## Bos taurus TCOF1 – Treacle ribosome biogenesis factor 1

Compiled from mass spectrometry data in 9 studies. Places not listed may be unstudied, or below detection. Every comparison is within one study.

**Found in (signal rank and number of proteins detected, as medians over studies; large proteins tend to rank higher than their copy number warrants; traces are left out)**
MDBK cells (Bos taurus with Caprine alphaherpesvirus 1) | no. 140 of 3100 (1 study)
MDBK cells | no. 140 of 3100 (1 study)
testis | no. 930 of 4400 (1 study)
arcuate nucleus | no. 1000 of 4300 (1 study)
anterior pituitary | no. 1400 of 3800 (1 study)
blastocyst | no. 1400 of 2200 (2 studies, 1300 to 1500)
myoblasts | no. 2500 of 4800 (1 study)
rumen epithelium | no. 2100 of 3000 (1 study)
granulosa cells | no. 2900 of 4100 (1 study)

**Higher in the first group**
primary bovine myoblast lines derived from skeletal muscle and expanded in culture; conventional differentiation medium vs undifferentiated myoblasts in myoblast medium: 1.4-fold (n=2)